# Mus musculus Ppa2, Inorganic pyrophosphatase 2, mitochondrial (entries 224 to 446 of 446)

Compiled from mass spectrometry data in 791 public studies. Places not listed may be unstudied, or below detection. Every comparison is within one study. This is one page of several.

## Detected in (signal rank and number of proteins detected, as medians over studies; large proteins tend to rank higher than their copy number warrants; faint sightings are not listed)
4-cell embryo [#1700 of 3600 (2 studies, 1400 to 2100)]
osteoclasts [#1700 of 3400 (1 study)]
tendon [#1600 of 3000 (2 studies, 1500 to 1700)]
urine [#1300 of 2000 (1 study)]
8-cell embryo [#1800 of 3900 (2 studies, 1400 to 2200)]
blastocyst [#1900 of 4400 (3 studies, 1900 to 2600)]
cortical GFP-negative cells [#1900 of 3900 (2 studies, 1500 to 2200)]
calvarial osteoblasts [#2100 of 4800 (1 study)]
cortical neurons (Mus musculus with West Nile virus) [#2100 of 4800 (1 study)]
cardiac endothelial cells [#1400 of 2100 (1 study)]
Pfa1 embryonic fibroblasts [#1600 of 2800 (1 study)]
bone marrow-derived macrophages [#2400 of 6300 (6 studies, 1600 to 3400)]
inhibitory forebrain neurons [#1900 of 3800 (1 study)]
aortic root [#1500 of 2400 (1 study)]
embryonic fibroblasts [#2300 of 5500 (23 studies, middle half 1800 to 2800)]
MII oocytes [#2200 of 5200 (3 studies, 1600 to 2300)]
somites [#2700 of 7500 (1 study)]
anterior presomitic mesoderm [#2700 of 7500 (1 study)]
T cells [#2400 of 6100 (3 studies, 1100 to 3100)]
macrophages [#2300 of 5500 (2 studies, 1700 to 2900)]
embryonic cerebral cortex [#2500 of 6200 (2 studies, 2200 to 2800)]
skin [#2300 of 5500 (2 studies, 1800 to 2900)]
leukemia stem cells [#2500 of 6100 (2 studies, 2400 to 2600)]
forearm bone [#2500 of 6400 (1 study)]
RAW264.7 cells [#2300 of 5100 (4 studies, 1300 to 2600)]
AML12 cells [#2000 of 4100 (3 studies, 1300 to 2100)]
bone marrow pro/pre-B cells [#2100 of 4200 (1 study)]
brainstem [#1800 of 3300 (1 study)]
2-cell embryo [#1500 of 2200 (1 study)]
Th2 cells [#2700 of 7200 (2 studies, 1600 to 3900)]
activated T cells [#1500 of 2300 (1 study)]
late 1-cell embryo [#2400 of 5200 (2 studies, 2300 to 2400)]
posterior presomitic mesoderm [#2800 of 7400 (1 study)]
fibroblasts [#2700 of 6400 (2 studies, 2400 to 2900)]
preosteoclasts [#2500 of 5600 (1 study)]
3T3-L1 adipocytes [#1800 of 3000 (1 study)]
LLC cells [#2500 of 5500 (1 study)]
lymph node fibroblastic reticular cells [#1800 of 2800 (1 study)]
bone marrow [#2700 of 6200 (3 studies, 900 to 3900)]
lineage-negative bone marrow cells [#2100 of 4000 (1 study)]
head [#2600 of 5800 (1 study)]
lymph node T cells [#2800 of 7000 (1 study)]
fetal liver HSPCs [#2100 of 3800 (1 study)]
bone marrow-derived dendritic cells (Mus musculus with Murine coronavirus) [#1700 of 2600 (1 study)]
bone marrow-derived dendritic cells [#1700 of 2600 (1 study)]
bone marrow neutrophils [#2200 of 4000 (3 studies, 2000 to 2800)]
spermatogonia [#2700 of 5900 (2 studies, 2400 to 2900)]
C2C12 myotubes [#2100 of 3600 (3 studies, 1600 to 2100)]
prostate [#1900 of 3100 (2 studies, 1800 to 2000)]
cortical thymic epithelial cells [#1900 of 2900 (1 study)]
pelvis [#2700 of 6100 (1 study)]
B16 cells [#2600 of 5600 (1 study)]
glomerular endothelial cells [#2300 of 4000 (1 study)]
cytotoxic T cells [#2900 of 6600 (5 studies, 2700 to 3300)]
spinal cord macrophages [#3300 of 8400 (1 study)]
mast cells [#2900 of 6600 (1 study)]
MEF cells [#2600 of 5100 (1 study)]
femur [#2900 of 6200 (1 study)]
oocytes [#2200 of 3700 (3 studies, 1800 to 2500)]
lung neutrophils [#2400 of 4200 (1 study)]
alveolar macrophages [#2400 of 4000 (1 study)]
forepaw [#2200 of 3500 (1 study)]
J774A.1 cells [#3000 of 5900 (1 study)]
CGR8 cells [#3000 of 6000 (1 study)]
mammary xenograft tumor (Homo sapiens with Mus musculus) [#3500 of 8100 (1 study)]
immortalized macrophages [#2700 of 4900 (1 study)]
MIN6 cells [#2900 of 5600 (2 studies, 1500 to 4400)]
BMA3.1A7 cells [#2900 of 5500 (1 study)]
lens [#2200 of 3200 (1 study)]
naive CD4+ T cells [#2400 of 3800 (3 studies, 1600 to 3000)]
bEnd.3 cells [#2900 of 5300 (2 studies, 2800 to 3000)]
embryo [#2900 of 5400 (2 studies, 2700 to 3100)]
ML-1 cells [#3400 of 7000 (1 study)]
cancer-associated fibroblasts [#3000 of 5500 (1 study)]
E0771 cells [#3100 of 6000 (1 study)]
tenocytes [#3200 of 6200 (1 study)]
skin fibroblasts [#3000 of 5400 (1 study)]
liver endothelial cells [#2600 of 4100 (1 study)]
back skin [#2500 of 3600 (1 study)]
calvaria [#2800 of 4600 (1 study)]
Pfa1 cells [#2700 of 4100 (1 study)]
γδT17 cells [#3400 of 6100 (1 study)]
neocortex [#3200 of 5100 (1 study)]
CLU177 cells [#2900 of 4100 (1 study)]
bone marrow monocytes [#2900 of 4100 (1 study)]
nucleus pulposus [#3000 of 4300 (1 study)]
hippocampal graft (Homo sapiens with Mus musculus) [#4000 of 7600 (1 study)]
Th17 cells [#4100 of 6000 (1 study)]

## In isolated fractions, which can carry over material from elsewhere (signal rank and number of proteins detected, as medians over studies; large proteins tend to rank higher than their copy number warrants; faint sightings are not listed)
kidney, nuclear extract [#42 of 7200 (1 study)]
kidney, mitochondria [#100 of 1100 (2 studies, 93 to 110)]
liver, nuclear extract [#290 of 6500 (1 study)]
kidney tubular epithelial cells, mitochondria [#140 of 1400 (1 study)]
retina photoreceptor segments, photoreceptor segments [#220 of 3000 (1 study)]
heart, mitochondria [#190 of 1300 (9 studies, middle half 160 to 220)]
lung, nuclear extract [#470 of 7400 (1 study)]
mesothelial cells, membranes [#420 of 6000 (1 study)]
skeletal muscle, mitochondria [#190 of 1000 (1 study)]
retina outer nuclear layer, outer nuclear layer [#350 of 3200 (1 study)]
liver, mitochondria [#300 of 2000 (5 studies, 240 to 470)]
brown adipocytes, mitochondria [#400 of 3200 (1 study)]
brown adipose tissue, mitochondria [#240 of 1100 (5 studies, 170 to 350)]
brain, mitochondria [#360 of 2400 (3 studies, 280 to 400)]
liver, cytoplasm [#670 of 6600 (1 study)]
heart, membranes [#510 of 3800 (2 studies, 500 to 510)]
bone marrow, membranes [#840 of 8500 (1 study)]
brain, membranes [#300 of 1100 (1 study)]
primary hepatocytes, insoluble fraction [#440 of 2200 (1 study)]
skeletal muscle, cytosol [#410 of 1500 (1 study)]
cerebral cortex, cytosol [#1000 of 8200 (1 study)]
synaptosomes [#640 of 3000 (1 study)]
hippocampus, cytosol [#1100 of 7800 (1 study)]
kidney, extracted fraction [#600 of 2300 (1 study)]
brain microvessels, microvascular fragments [#1200 of 9100 (1 study)]
hippocampus, synaptosomes [#830 of 3900 (4 studies, 340 to 1400)]
primary hepatocytes, culture medium [#730 of 2900 (1 study)]
brain, synaptic vesicles [#770 of 3100 (1 study)]
gastrocnemius muscle, soluble fraction [#940 of 4300 (1 study)]
cerebral cortex, synaptoneurosomes [#1100 of 5500 (2 studies, 540 to 1600)]
cerebral cortex, synaptosomes [#1200 of 6400 (2 studies, 1000 to 1400)]
inferior colliculus, synaptosome-enriched P2 fraction [#1200 of 4700 (1 study)]
liver, membranes [#1000 of 3500 (1 study)]
pancreas, soluble fraction [#1100 of 4000 (1 study)]
brain and spinal cord, myelin [#1300 of 4400 (1 study)]
cortical neuron soma, soma [#1600 of 5800 (1 study)]
heart left ventricle, soluble fraction [#1600 of 5500 (1 study)]
small intestinal epithelial cells, membranes [#1800 of 6400 (1 study)]
C2C12 cells, cytoplasm [#2000 of 6900 (1 study)]
striatum, synaptosomes [#2200 of 7800 (1 study)]

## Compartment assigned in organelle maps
mitochondrion [cortical neurons, E14TG2a cells]

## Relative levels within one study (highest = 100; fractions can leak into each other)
kidney mitochondria 100, heart mitochondria 54, liver mitochondria 33, brown adipose tissue mitochondria 33
right ventricle 100, left ventricle 98, left atrium 33, right atrium 31
mesangial cells 100, podocytes 97, glomerular endothelial cells 49
kidney 100, liver 47, brain 31
kidney 100, lung 19, spleen 6, thymus 6
microglia 100, BV-2 cells 79, cultured microglia 43
kidney 100, liver 43, brain 30
heart 100, kidney 90, large intestine 33, brain 24, down to bone marrow 5
dorsal spinal cord 100, dorsal root ganglion 22, sciatic nerve 22, paw skin 11
fractions of neural stem cells: cytosol 100, whole 90, nucleus 50
fractions of 4T1 cells: motile vesicles 100, blebbisomes 91, 2800 g pellet 55, large extracellular vesicles 16, down to small extracellular vesicles 2

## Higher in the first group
trametinib plus nintedanib (7 days) vs untreated, in secreted proteins in concentrated culture supernatant of mouse 9091 pancreatic cancer cells: 1.7× (n=3)
rapamycin vs no rapamycin, both with anti-IgM + anti-CD40 + IL-4, in primary B cells from mouse lymph nodes, activated in culture: 1.6× (n=3)
voluntary wheel running vs sedentary, male mice at ZT4, in biceps femoris muscle of young mice: 1.6× (n=3)
voluntary wheel running vs sedentary, female mice at ZT4, in biceps femoris muscle of young mice: 1.5× (n=3)
4 weeks vs 1 week of age, in brain of C57BL/6J mice: 2.1× (n=9)
differentiated enterocyte-like state (Wnt inhibition with IWP-2) vs crypt-like state (Wnt stimulation with CHIR99021), in mini-gut organoids grown from mouse Lgr5+ intestinal stem cells in Matrigel: 1.5× (n=3)
4 weeks vs 1 week of age, in kidney of C57BL/6J mice: 3.2× (n=10)
IMT vs vehicle, both on a high-fat diet, in liver tissue of adult male C57BL/6N mice on a high-fat diet: 1.5× (n=3)
4 weeks vs 1 week of age, in liver of C57BL/6J mice: 1.5× (n=10)
4F mini-oocytes (day 21) vs in vivo fully grown oocytes, in oocyte-like cells (mini-oocytes) induced in culture from mouse embryonic stem cells vs fully grown oocytes collected from ovaries of mice: 1.8× (n=3)
8F mini-oocytes (day 21) vs in vivo fully grown oocytes, in oocyte-like cells (mini-oocytes) induced in culture from mouse embryonic stem cells vs fully grown oocytes collected from ovaries of mice: 1.5× (n=3)
valinomycin with oleic acid vs valinomycin alone, in mouse NIH-3T3 fibroblasts: quantified only in Valinomycin + oleic acid (n=3)
postnatal day 15 vs day 10, in oocytes isolated from mouse ovaries: 1.7× (n=6)
Mfn2 knockout vs control, at 8 weeks, in YFP-high sorted Purkinje neurons of mice: 2.1× (n=3)
early diplotene vs late pachytene spermatocytes, in sorted male germ cells from mouse testis: 1.7× (n=3)
cold (5 °C) vs thermoneutral (30 °C), 3 weeks, in subcutaneous white adipose tissue of male C57BL/6J mice: 2.1× (n=5)

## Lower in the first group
LPS + IL-4 stimulation vs naive, in primary B cells from mouse lymph nodes, activated in culture: 2.1× (n=3)
activated vs naive, in primary B cells from mouse lymph nodes: 1.6× (n=3)
LPS and IL-4 (24 h) vs naive, in CD19+ B cells sorted from lymph nodes of adult C57BL/6 mice: 1.6× (n=3)
anti-CD40 + IL-4 (40 h) vs naive, in B cells purified from lymph nodes of adult C57BL/6 mice: 2.2× (n=3)
anti-IgM (40 h) vs naive, in B cells purified from lymph nodes of adult C57BL/6 mice: 1.5× (n=3)
anti-IgM + anti-CD40 (40 h) vs naive, in B cells purified from lymph nodes of adult C57BL/6 mice: 1.8× (n=3)
anti-IgM + anti-CD40 + IL-4 (40 h) vs naive, in B cells purified from lymph nodes of adult C57BL/6 mice: 2.1× (n=3)
anti-IgM + IL-4 (40 h) vs naive, in B cells purified from lymph nodes of adult C57BL/6 mice: 2.2× (n=3)
Compound 27 Elovl1 inhibitor (5 days) vs vehicle, in cytoplasmic fraction of bone marrow cells from INR leukemic mice co-cultured with bone marrow endothelial cells: 1.6× (n=3)
Compound 27 Elovl1 inhibitor (7 days) vs vehicle, in membrane fraction of bone marrow cells from INR leukemic mice co-cultured with bone marrow endothelial cells: 2.5× (n=3)
Cct8 knockout vs wild type, resting, in naive CD4 T cells sorted from lymph nodes of mice: 4.2× (n=3)
CD3/CD28 stimulation for 48 h vs not stimulated, Foxk1 knockout, in CD8+ T cells from wild-type mice: 2.5× (n=4)
Citrobacter rodentium infection (14 days) vs uninfected, in epithelial Dhps-deleted mice, in isolated colonic epithelial cells of mice: 1.7× (n=3)
wild-type C. rodentium-attached cells (6 dpi) vs uninfected, in EpCAM+ colonic epithelial cells sorted from distal colon of C57BL/6 mice: 1.8× (n=3)
CRM12 C. rodentium-attached cells (6 dpi) vs uninfected, in EpCAM+ colonic epithelial cells sorted from distal colon of C57BL/6 mice: 1.6× (n=3)
Usp30 knockout vs wild type, IL-2 maintained, in in vitro activated cytotoxic T lymphocytes from mouse, maintained in IL-2: 1.6× (n=4)
Usp30 knockout vs wild type, both restimulated with anti-CD3 for 4.5 h, in in vitro activated cytotoxic T lymphocytes from mouse, maintained in IL-2: 1.8× (n=4)
Usp30 knockout vs wild type, both restimulated with anti-CD3 for 4.5 h plus cycloheximide, in in vitro activated cytotoxic T lymphocytes from mouse, maintained in IL-2: 1.9× (n=4)
8 weeks high-fat diet vs 8 weeks regular chow, in epididymal visceral white adipose tissue of mice: 2.5× (n=5)
4 weeks high-fat diet then 4 weeks chow vs 8 weeks regular chow, in epididymal visceral white adipose tissue of mice: 2.5× (n=5)
72 h vs 0 h, in mouse embryonic stem cell-derived gastruloids: 1.6× (n=3)
Bud23 knockout (Mck-Cre) vs Cre-negative littermate control, in hearts of 26-day-old Bud23 fl/fl mice: 1.9× (n=3)
LPS (24 h) vs untreated, in MARCKS knockout cells, in immortalized mouse macrophages with CRISPR MARCKS knockout: 1.6× (n=3)
unilateral ureteral obstruction vs sham operation, in kidney of adult mice: 5.6× (n=5)
CCl4 vs olive oil control, in liver of male C57BL/6 mice: 1.3× (n=3)
NRF1 knockout vs control, in liver of adult C57BL/6 mice: 3.6× (n=12)
hepatocyte Tsc1 knockout with RagA GTP vs wild type, in livers of adult female mice after 24 h fasting: 1.5× (n=4)
24 h activation with anti-CD3/CD28 vs resting, young mice, in naive CD4+ T cells purified from spleens of mice: 2.1× (n=3)
valinomycin vs vehicle, in mouse NIH-3T3 fibroblasts: quantified only in DMSO control (n=3)
postnatal day 5 vs day 2, in oocytes isolated from mouse ovaries: 2.9× (n=6)
Pkp2 conditional knockout vs control, in right ventricle of mice: 1.3× (n=5)
activated (CD11a-positive) vs control (CD11a-negative) CD4+ T cells, in P2rx7 knockout mice, in flow-sorted splenic CD4+ T cells from Plasmodium chabaudi-infected mice at day 6 of infection: quantified only in P2rx7-/- control (n=3)
high-fat diet vs control diet, in subcutaneous white adipose tissue of adult male C57BL/6 mice: 1.5× (n=6)
high-fat diet in low responders vs control diet, in subcutaneous white adipose tissue of adult male C57BL/6 mice: 1.8× (n=5)

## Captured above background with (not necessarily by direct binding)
Twinkle-APEX2 vs empty vector, in APEX2 proximity-labelling streptavidin pull-downs from mouse C2C12 myoblasts: quantified only in Twinkle-APEX2 (n=3)
Twinkle-K320E-APEX2 vs empty vector, in APEX2 proximity-labelling streptavidin pull-downs from mouse C2C12 myoblasts: quantified only in K320E-APEX2 (n=3)
light irradiation (100 mA) vs no light, in biotin-labeled proteins enriched from mouse cerebellum after in vivo photo-proximity labeling with GRID2 nanobody Nb381-DBF and labeling reagent 2: 2.5× (n=2)
photocatalyst CAT-S labeling vs no-catalyst control, in streptavidin pull-downs of mitochondrial proximity-labeled proteins from dissociated kidney cells of healthy C57BL/6 mice: 2.1× (n=3)
BMAL1 pull-down vs IgG, nucleoplasmic fraction at ZT8, in pull-downs from nucleoplasmic fractions of livers of wild-type mice vs pull-downs from pooled nucleoplasmic and nucleolar fractions of livers of wild-type mice: 19× (n=4)
BMAL1 pull-down vs IgG, nucleolar fraction at ZT8, in pull-downs from nucleolar fractions of livers of wild-type mice vs pull-downs from pooled nucleoplasmic and nucleolar fractions of livers of wild-type mice: 5.1× (n=4)
BMAL1 pull-down vs IgG, nucleoplasmic fraction at ZT20, in pull-downs from nucleoplasmic fractions of livers of wild-type mice vs pull-downs from pooled nucleoplasmic and nucleolar fractions of livers of wild-type mice: 40× (n=4)
BMAL1 pull-down vs IgG, nucleolar fraction at ZT20, in pull-downs from nucleolar fractions of livers of wild-type mice vs pull-downs from pooled nucleoplasmic and nucleolar fractions of livers of wild-type mice: 11× (n=4)

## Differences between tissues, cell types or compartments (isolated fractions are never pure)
MoVes vs small EVs, in extracellular vesicles from mouse 4T1 breast cancer cells: 50× higher (n=3)
MoVes vs large EVs, in extracellular vesicles from mouse 4T1 breast cancer cells: 5.3× higher (n=3)
pericentric heterochromatin vs whole nuclei, brain, in Mus musculus brain: quantified only in brain nuclei (n=3)
distal vs proximal colon epithelium, in Mus musculus: 1.7× lower (n=4)
dorsal spinal cord vs dorsal root ganglia, in Mus musculus: 4.2× higher (n=6)
heart vs brown adipose tissue, in Mus musculus mitochondria: 1.8× higher (n=5)
heart vs skeletal muscle mitochondria, fed, in Mus musculus mitochondria: 2× higher (n=5)
kidney vs liver, in Mus musculus mitochondria: 2.5× higher (n=5)
kidney vs brain, in Mus musculus: 3.1× higher (n=2)
kidney vs brain, in Mus musculus: 3.3× higher (n=2)
kidney vs liver, ZT4, in Mus musculus nuclear extract: 4.5× higher (n=3)
kidney vs liver, ZT7, in Mus musculus nuclear extract: 5.7× higher (n=3)
abscess vs cortex, 4 days post infection, in Mus musculus: 4.4× lower (n=3)
left atrium vs left ventricle, in heart tissue of mice: 2.9× lower (n=3)
liver vs heart, in Mus musculus mitochondria: 1.6× lower (n=5)
liver vs brain, in Mus musculus: 1.5× higher (n=2)
liver vs brain, in Mus musculus: 1.4× higher (n=2)
lung vs kidney, in Mus musculus: 6.1× lower (n=3)
lung vs liver, ZT10, in Mus musculus nuclear extract: 2.3× lower (n=3)
mesangial cells vs endothelial cells, in Mus musculus: 2.1× higher (n=5)
nucleus vs whole cell input, in mouse neural stem cells: 1.8× lower (n=4)
nucleus vs cytosol, in mouse neural stem cells: 2.1× lower (n=4)
podocytes vs endothelial cells, in Mus musculus: 2× higher (n=5)
outer nuclear layer vs photoreceptor segments, in control mice, in Mus musculus: 2× lower (n=6)
right atrium vs right ventricle, in heart tissue of mice: 3.3× lower (n=3)